**Zymomonas mobilis Sugar isomerase (SIS) (ZMO1294)**

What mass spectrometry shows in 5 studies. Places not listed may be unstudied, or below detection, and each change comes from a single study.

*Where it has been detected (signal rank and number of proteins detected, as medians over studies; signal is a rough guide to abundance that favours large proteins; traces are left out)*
  cultured cells	rank 870 of 1500 (5 studies, 800 to 960)

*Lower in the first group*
  cell pellets of Zymomonas mobilis ZM4 expressing Caulobacter crescentus glycosyl hydrolase GH3; cellobiose-adapted growth vs glucose growth: 1.6× (n=3)
  extracellular fraction (culture supernatant) of Zymomonas mobilis ZM4 expressing Caulobacter crescentus glycosyl hydrolase GH3; cellobiose-adapted growth vs glucose growth: 3.1× (n=3)
  extracellular fraction (culture supernatant) of Zymomonas mobilis ZM4 expressing Caulobacter crescentus glycosyl hydrolase GH3; sucrose-adapted growth vs glucose growth: 2.4× (n=3)
  Zymomonas mobilis ZM4 cells grown in minimal medium with glucose vs Zymomonas mobilis ZM4 cells grown in rich medium with glucose; minimal vs rich medium, anaerobic, stationary phase: 1.5× (n=3)
  Zymomonas mobilis ZM4 cultures grown anaerobically; 0.3 M ethanol vs untreated minimal medium: 1.8× (n=3)
  Zymomonas mobilis ZM4 cultures grown anaerobically; 0.6 M ethanol vs untreated minimal medium: 1.9× (n=3)
  Zymomonas mobilis ZM4 cultures grown anaerobically; 0.8 M ethanol vs untreated minimal medium: 2× (n=3)